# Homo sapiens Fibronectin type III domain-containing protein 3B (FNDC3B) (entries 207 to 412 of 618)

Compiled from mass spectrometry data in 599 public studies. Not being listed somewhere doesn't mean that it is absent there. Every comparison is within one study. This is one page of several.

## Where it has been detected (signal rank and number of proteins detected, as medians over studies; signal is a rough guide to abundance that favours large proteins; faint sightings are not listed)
  embryoid bodies | no. 2900 of 7200 (1 study)
  SK-MEL-147 cells | no. 3000 of 8000 (1 study)
  AC16 cells | no. 2700 of 6500 (2 studies, 2500 to 2900)
  Panc-1 cells | no. 2800 of 6600 (5 studies, 2100 to 4000)
  tumor | no. 2700 of 6200 (1 study)
  iPSC-derived macrophages | no. 3300 of 9100 (1 study)
  CuFi-5 cells | no. 2100 of 3700 (1 study)
  adipose-derived stem cells | no. 1900 of 3100 (1 study)
  A549-ACE2 cells | no. 2700 of 6000 (2 studies, 2500 to 2800)
  GAMG cells | no. 2900 of 7000 (2 studies, 2800 to 2900)
  glioblastoma cells | no. 2900 of 7200 (3 studies, 280 to 3500)
  BLM cells | no. 3000 of 7700 (1 study)
  TEX cells | no. 2900 of 6800 (1 study)
  K029A cells | no. 2800 of 6600 (1 study)
  trophoblast stem cells | no. 2500 of 5200 (2 studies, 1600 to 3500)
  pancreatic islets | no. 2400 of 4700 (1 study)
  lung tumor | no. 2800 of 6600 (3 studies, 1700 to 3500)
  liver | no. 2400 of 4800 (5 studies, 1600 to 3000)
  dermal microvascular endothelial cells | no. 2900 of 6700 (2 studies, 2300 to 3400)
  MDA-MB-468 cells | no. 2900 of 6700 (3 studies, 2500 to 4000)
  SCC13 cells | no. 2300 of 4400 (1 study)
  midbrain organoids | no. 2800 of 6300 (1 study)
  monocyte-derived macrophages | no. 2700 of 5800 (5 studies, 2200 to 3000)
  CHME3 cells | no. 2200 of 3800 (1 study)
  germinal vesicle oocytes | no. 2800 of 6000 (1 study)
  U251 cells | no. 2600 of 5400 (3 studies, 1700 to 4200)
  THP-1 macrophages (Homo sapiens with Vaccinia virus) | no. 3000 of 7200 (1 study)
  TT cells | no. 3200 of 8100 (1 study)
  A549 cells | no. 3000 of 7100 (20 studies, middle half 2400 to 3300)
  HUVEC-CS cells | no. 2800 of 5900 (1 study)
  THP-1 cells | no. 2800 of 6000 (4 studies, 2400 to 3600)
  A549-ACE2 cells (Homo sapiens with Severe acute respiratory syndrome coronavirus 2) | no. 2800 of 6000 (2 studies, 2300 to 3300)
  HL-60 cells | no. 2700 of 5500 (2 studies, 2500 to 2900)
  OVCAR-8 cells | no. 2900 of 6300 (2 studies, 2300 to 3400)
  neuroepithelial stem cells | no. 2100 of 3200 (1 study)
  WPMY-1 cells | no. 2000 of 3100 (1 study)
  KGN cells | no. 2500 of 4600 (2 studies, 2200 to 2700)
  Caki-2 cells | no. 2100 of 3300 (1 study)
  OE33 cells | no. 2800 of 5500 (1 study)
  low-grade serous ovarian carcinoma cell lines | no. 2800 of 5500 (1 study)
  HPAF-II cells | no. 2300 of 3800 (2 studies, 1900 to 2800)
  SK-OV-3 cells | no. 2500 of 4400 (2 studies, 1700 to 3300)
  tumor pericytes | no. 2800 of 5600 (1 study)
  LS1034 cells | no. 3300 of 7900 (1 study)
  dental pulp stem cells | no. 2500 of 4400 (1 study)
  RPTEC/TERT1 cells | no. 2400 of 4000 (1 study)
  PSN1 cells | no. 3600 of 8900 (1 study)
  IMR-90 cells | no. 3300 of 7500 (1 study)
  MEL202 R625G-DEG cells | no. 3400 of 7900 (1 study)
  pancreatic stellate cells | no. 2500 of 4200 (1 study)
  liver spheroids | no. 2900 of 5900 (1 study)
  SCC-25 cells | no. 2200 of 3300 (1 study)
  RPMI-8226 cells | no. 3000 of 6200 (2 studies, 2100 to 3900)
  EA.hy926 cells | no. 3400 of 7900 (2 studies, 2800 to 4000)
  A375 cells | no. 2900 of 5900 (6 studies, 1300 to 3600)
  A549 cells (Homo sapiens with Influenza B virus) | no. 2800 of 5300 (1 study)
  limbal epithelial stem cells | no. 2500 of 4100 (1 study)
  LS180 cells | no. 4000 of 11000 (1 study)
  LPS141 cells | no. 3200 of 6600 (1 study)
  Caki-1 cells | no. 2300 of 3400 (1 study)
  PLB-985 cells | no. 3000 of 5900 (1 study)
  SK-BR-3 cells | no. 2900 of 5600 (1 study)
  Ishikawa cells | no. 3200 of 6800 (1 study)
  keratinocytes | no. 2600 of 4300 (3 studies, 1700 to 3200)
  urothelial tumoroids | no. 2400 of 3800 (1 study)
  kidney organoids | no. 2600 of 4200 (1 study)
  gingival fibroblasts (Homo sapiens with Human alphaherpesvirus 1) | no. 2800 of 5200 (1 study)
  SK-MEL-2 cells | no. 3200 of 6600 (1 study)
  U937 cells | no. 2800 of 4900 (3 studies, 1900 to 2800)
  MM6 cells | no. 3100 of 5900 (1 study)
  BxPC-3 cells | no. 2300 of 3400 (2 studies, 2300 to 2400)
  ovarian tumor | no. 3500 of 7300 (3 studies, 3400 to 4500)
  retinal pigment epithelium | no. 3400 of 7100 (1 study)
  143B cells | no. 2700 of 4500 (1 study)
  iPSC-derived neural cells | no. 3700 of 8300 (1 study)
  U2OS cells | no. 3300 of 6600 (13 studies, middle half 1800 to 3600)
  Mono-Mac-6 cells | no. 3200 of 6000 (1 study)
  iPSC-derived myoblasts | no. 3100 of 5700 (1 study)
  skin tumor | no. 3300 of 6500 (1 study)
  colon mucosa | no. 2900 of 4900 (1 study)
  KBM-7 cells | no. 3600 of 7500 (1 study)
  NB4 cells | no. 3200 of 6000 (1 study)
  EGI-1 cells | no. 3200 of 5800 (1 study)
  PL-21 cells | no. 3200 of 5700 (1 study)
  left ventricle | no. 3400 of 6700 (2 studies, 2700 to 4200)
  ovarian carcinoma | no. 2800 of 4400 (1 study)
  colorectal tumor | no. 4200 of 10000 (1 study)
  VL-17A cells | no. 3300 of 6100 (1 study)
  SNU-C5 cells (Homo sapiens with Escherichia coli) | no. 4000 of 9100 (1 study)
  OPM-2 cells | no. 3800 of 8100 (1 study)
  AMO-1 cells | no. 3100 of 5300 (1 study)
  Panc 10.05 cells | no. 3100 of 5500 (1 study)
  iPSC-derived cardiac cells | no. 3500 of 6800 (1 study)
  colon | no. 3300 of 5800 (2 studies, 3200 to 3400)
  SKOV3-IP1 cells | no. 3400 of 6300 (1 study)
  OCI-AML2 cells | no. 3400 of 6100 (1 study)
  glioma stem cells | no. 3700 of 7000 (3 studies, 2200 to 4600)
  SiHa cells (Homo sapiens with Human papillomavirus type 16) | no. 2700 of 3900 (1 study)
  cultured breast cell line | no. 3700 of 6900 (1 study)
  pancreas | no. 3500 of 6400 (3 studies, 3100 to 3700)
  prostate cancer cells | no. 4000 of 8400 (2 studies, 3200 to 4900)
  T47D cells | no. 3500 of 6200 (2 studies, 3100 to 3800)
  AC16 cells (Homo sapiens with Severe acute respiratory syndrome coronavirus 2) | no. 2900 of 4400 (1 study)
  PC-3 cells | no. 3600 of 6400 (7 studies, 1300 to 4600)
  MM.1S cells | no. 3400 of 5900 (5 studies, 1500 to 4100)
  UM-UC-3 cells | no. 3200 of 5200 (1 study)
  OVCAR-3 cells | no. 4200 of 8700 (2 studies, 2700 to 5600)
  A549 cells (Homo sapiens with Human adenovirus C serotype 5) | no. 3400 of 5600 (1 study)
  RCC4 cells | no. 3600 of 6300 (1 study)
  MV4-11 cells | no. 3900 of 7400 (3 studies, 3200 to 6000)
  SNU-C5 cells | no. 4000 of 8000 (1 study)
  iPSC-derived cardiomyocytes | no. 3600 of 6400 (4 studies, 2600 to 4300)
  hepatocytes | no. 3300 of 5200 (2 studies, 3100 to 3400)
  naive pluripotent stem cells | no. 3000 of 4300 (1 study)
  PNT1A cells | no. 3300 of 5300 (1 study)
  pancreatic duct-like organoids | no. 3200 of 5000 (2 studies, 2700 to 3700)
  2-cell embryo | no. 3600 of 6100 (1 study)
  HaCaT cells | no. 4200 of 8400 (3 studies, 3500 to 6300)
  SK-N-SH cells (Homo sapiens with Severe acute respiratory syndrome coronavirus 2) | no. 3100 of 4600 (1 study)
  MIA PaCa-2 cells | no. 3800 of 6800 (5 studies, 2300 to 4000)
  Kasumi-1 cells | no. 3500 of 5900 (1 study)
  microglia | no. 3900 of 7200 (1 study)
  HCT116 cells | no. 3900 of 6900 (12 studies, middle half 3500 to 4300)
  HBEC3-KT cells | no. 3200 of 4600 (1 study)
  HaCaT cells (Homo sapiens with Human alphaherpesvirus 1) | no. 3600 of 5800 (1 study)
  SIG-M5 cells | no. 3600 of 5800 (1 study)
  HT-29 cells | no. 4100 of 7500 (5 studies, 2300 to 6200)
  NCI-H660 cells | no. 4600 of 9500 (1 study)
  LP-1 cells | no. 4300 of 8100 (1 study)
  MFM223 and MDA-MB-231 cells | no. 4000 of 6900 (1 study)
  AML cells | no. 3700 of 6000 (1 study)
  neural stem cells | no. 4400 of 8400 (2 studies, 3800 to 5000)
  breast tumor | no. 4000 of 6700 (1 study)
  lung adenocarcinoma cells | no. 4100 of 7100 (2 studies, 2400 to 5800)
  ML-2 cells | no. 3700 of 5800 (1 study)
  SK-N-BE(2) cells | no. 4000 of 6800 (2 studies, 3600 to 4400)
  HEK293 cells | no. 4300 of 7800 (8 studies, middle half 3600 to 5200)
  RKO cells | no. 4100 of 7100 (4 studies, 3700 to 4800)
  KM12C cells | no. 4000 of 6800 (1 study)
  kidney | no. 3900 of 6400 (1 study)
  MOLM-13 cells | no. 4300 of 7600 (2 studies, 3700 to 4900)
  SH-SY5Y cells | no. 4300 of 7500 (5 studies, 1800 to 5100)
  hESC-derived organoids | no. 4200 of 7200 (1 study)
  cancer cell lines | no. 4100 of 6900 (2 studies, 3700 to 4500)
  SW1463 cells | no. 4600 of 8600 (1 study)
  KM12SM cells | no. 4100 of 6700 (1 study)
  ovarian clear cell carcinoma cells | no. 3900 of 6100 (1 study)
  iPSC-derived retinal pigment epithelium | no. 4300 of 7600 (1 study)
  T24 cells | no. 4400 of 7700 (2 studies, 3600 to 5100)
  cervical squamous cell carcinoma cells | no. 4000 of 6300 (1 study)
  22Rv1 cells | no. 3900 of 6200 (2 studies, 2800 to 5100)
  liver metastasis | no. 4200 of 7000 (1 study)
  HAP1 cells | no. 4600 of 8300 (2 studies, 2600 to 6500)
  MCF10A cells | no. 4300 of 7300 (4 studies, 3200 to 6100)
  head and neck squamous cell carcinoma tumor | no. 4800 of 9200 (1 study)
  OCI-AML3 cells | no. 3900 of 6000 (1 study)
  MCF7 cells | no. 4600 of 8000 (7 studies, 4000 to 5300)
  SKM-1 cells | no. 4000 of 6000 (1 study)
  EBC-1 cells | no. 4300 of 7100 (1 study)
  breast | no. 3900 of 5900 (1 study)
  intestinal organoid monolayers (Homo sapiens with microbial community) | no. 4100 of 6300 (1 study)
  pancreatic cancer cells | no. 4100 of 6300 (1 study)
  EOL-1 cells | no. 4000 of 5900 (1 study)
  BE(2)-C cells | no. 4500 of 7400 (1 study)
  differentiated neural progenitor cells | no. 4000 of 5900 (1 study)
  embryonic stem cells | no. 5000 of 9000 (3 studies, 2700 to 5100)
  OV81.2 cells | no. 4500 of 7200 (1 study)
  LS174T cells | no. 4100 of 6000 (1 study)
  HEK293T cells | no. 4300 of 6300 (1 study)
  KM12 cells | no. 4500 of 6700 (1 study)
  K562 cells | no. 5000 of 8100 (3 studies, 4500 to 5700)
  induced pluripotent stem cells | no. 4800 of 7800 (7 studies, 2400 to 6700)
  MelJuSo cells | no. 4500 of 6700 (1 study)
  thoracic aorta | no. 4600 of 6800 (1 study)
  exocrine pancreas | no. 4600 of 6700 (1 study)
  SW480 cells | no. 4900 of 7700 (4 studies, 3200 to 5900)
  trophectoderm-like cells | no. 5200 of 8600 (1 study)
  DLD-1 cells | no. 4900 of 7800 (4 studies, 1400 to 5900)
  NB1 cells | no. 5100 of 8300 (2 studies, 3500 to 6700)
  pancreatic neuroendocrine neoplasm | no. 4700 of 7000 (1 study)
  LNCaP cells | no. 4900 of 7600 (2 studies, 4200 to 5600)
  MCF7 and T47D cells | no. 4900 of 7400 (1 study)
  QBI-293 cells | no. 4800 of 7000 (1 study)
  melanoma | no. 5000 of 7300 (1 study)
  Flp-In T-REx 293 cells | no. 5600 of 8300 (1 study)
  T-REx-293 cells | no. 6200 of 8900 (1 study)
  Merkel cell carcinoma xenograft tumor (Homo sapiens with Mus musculus) | no. 6900 of 11000 (1 study)

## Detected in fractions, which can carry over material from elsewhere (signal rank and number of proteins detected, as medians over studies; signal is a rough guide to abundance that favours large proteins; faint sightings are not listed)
  HepG2 cells, mitochondria | no. 300 of 1700 (1 study)
  engineered vascular tissue, ECM-enriched extract (guanidine) | no. 840 of 7800 (1 study)
  fibroblasts, organelles | no. 840 of 6700 (1 study)
  fibroblasts, organelles (Homo sapiens with Murine respirovirus) | no. 860 of 6700 (1 study)
  fibroblasts, nucleus (Homo sapiens with Murine respirovirus) | no. 880 of 6600 (1 study)
  HEK293T cells, REEP5-positive ER membrane vesicles | no. 670 of 3700 (1 study)
  fibroblasts, nucleus | no. 980 of 6600 (1 study)
  trophectoderm stem cells, nanovesicles | no. 550 of 2100 (1 study)
  RPE1 cells, chromatin | no. 850 of 4600 (1 study)
  Huh7 cells, cytoplasm | no. 980 of 5700 (1 study)
  PNT2 cells, membranes | no. 720 of 3000 (1 study)
  U2OS cells, mitochondria | no. 600 of 2100 (1 study)
  lung adenocarcinoma cell lines, membranes | no. 640 of 2200 (1 study)
  MRC-5 cells, membranes | no. 740 of 2800 (1 study)
  Huh7 cells, nucleus | no. 930 of 4200 (1 study)
  glioblastoma cells, mitochondria-associated membranes | no. 1300 of 7500 (1 study)
  engineered vascular tissue, soluble extract | no. 1400 of 8100 (1 study)
  PC-3 cells, membranes | no. 1200 of 4600 (1 study)
  IMR-90 cells, insoluble fraction | no. 1800 of 7300 (1 study)